MON2 – Protein MON2 in Saccharomyces cerevisiae

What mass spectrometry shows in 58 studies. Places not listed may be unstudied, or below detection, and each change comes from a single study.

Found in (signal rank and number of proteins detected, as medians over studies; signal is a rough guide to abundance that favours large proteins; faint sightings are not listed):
• cultured cells: rank 1700 of 3700 (47 studies, middle half 1300 to 2000)
• meiotic cells: rank 1700 of 2600 (1 study)

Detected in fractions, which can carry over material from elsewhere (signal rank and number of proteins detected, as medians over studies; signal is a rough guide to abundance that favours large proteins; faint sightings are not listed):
• cultured cells, crude membranes: rank 170 of 3500 (1 study)
• cultured cells, carbonate-washed membranes: rank 190 of 2900 (1 study)
• cultured cells, vacuoles: rank 160 of 1200 (3 studies, 150 to 590)
• cultured cells, ER membranes, Rtn1 immunoisolation: rank 280 of 2300 (1 study)
• cultured cells, vacuolar membrane: rank 320 of 2600 (1 study)
• cultured cells, ribosomes: rank 320 of 1900 (1 study)
• cultured cells, ER membranes, Elo3 immunoisolation: rank 370 of 2100 (1 study)
• cultured cells, 12,000 g pellet: rank 730 of 3600 (1 study)
• cultured cells, 24,000 g pellet: rank 790 of 3400 (1 study)
• cultured cells, insoluble fraction: rank 890 of 3300 (1 study)
• cultured cells, 6,000 g pellet: rank 1000 of 4000 (1 study)

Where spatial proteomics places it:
• endosome (UniProt gives Golgi): yeast cells

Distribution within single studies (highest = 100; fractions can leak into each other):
• fractions of cultured cells: carbonate-washed membranes 100, crude membranes 95, ER membranes, Rtn1 immunoisolation 73, whole 39
• fractions of cultured cells: 100 kDa filter retentate 100
• fractions of cultured cells: 12,000 g pellet 100, 6,000 g pellet 89, 24,000 g pellet 75, 3,000 g pellet 33, down to 78,000 g pellet 10

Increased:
• tunicamycin (4 h) vs untreated, in wild-type Saccharomyces cerevisiae cells grown in SCD medium: 1.5-fold (n=4)
• 8 mM DTT (2 h) vs untreated, in whole-cell homogenate of Saccharomyces cerevisiae (strain SSY122) cells grown in SCD medium: 1.5-fold (n=3)

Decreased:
• desiccated and rehydrated soluble fraction vs total lysate, in clarified lysate of Saccharomyces cerevisiae BY4742 cells from log-phase culture: 2.2-fold (n=3)

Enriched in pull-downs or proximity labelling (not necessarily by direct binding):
• Mcm4-GFP pull-down vs untagged control, both untreated, in GFP-trap pull-downs from Saccharomyces cerevisiae W303 cells: 6.1-fold (n=4)
• ALFA-tagged Lcb1 lacking transmembrane helix 1 pull-down vs untagged control pull-down, in anti-ALFA pull-downs from Saccharomyces cerevisiae cells: 2.3-fold (n=3)

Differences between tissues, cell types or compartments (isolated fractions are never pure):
• Elo3-isolated ER membranes vs whole cell lysate, in Saccharomyces cerevisiae cells expressing Elo3 bait grown in SCD complete medium: 2.7-fold higher (n=3)
• Rtn1-isolated ER membranes vs whole cell lysate, in Saccharomyces cerevisiae cells expressing Rtn1 bait grown in SCD complete medium: 3.1-fold higher (n=3)

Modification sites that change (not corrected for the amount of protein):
• S564 phosphorylation (P48563): PKA inhibitor vs untreated, in exponential growth, in Saccharomyces cerevisiae cells grown in SD medium: 5.5-fold lower (n=3)
• S564 phosphorylation (P48563): 8 days of starvation vs exponential growth, both untreated, in Saccharomyces cerevisiae cells grown in SD medium: 6.9-fold lower (n=3)
• S564 phosphorylation (P48563): heat shock vs exponential growth, both untreated, in Saccharomyces cerevisiae cells grown in SD medium: 11-fold lower (n=3)
• S564 phosphorylation (P48563): starvation vs exponential growth, in Saccharomyces cerevisiae BY4741 cells: 2.5-fold lower (n=2)
• S567 phosphorylation (P48563): heat shock vs exponential growth, both untreated, in Saccharomyces cerevisiae cells grown in SD medium: 6.1-fold lower (n=3)
• S567 phosphorylation (P48563): starvation vs exponential growth, in Saccharomyces cerevisiae BY4741 cells: 2.2-fold lower (n=2)
• S571 phosphorylation (P48563): rim15 deletion vs wild type, both treated with rapamycin for 1 h, in Saccharomyces cerevisiae cells grown in synthetic dextrose complete medium: 3.2-fold higher (n=3)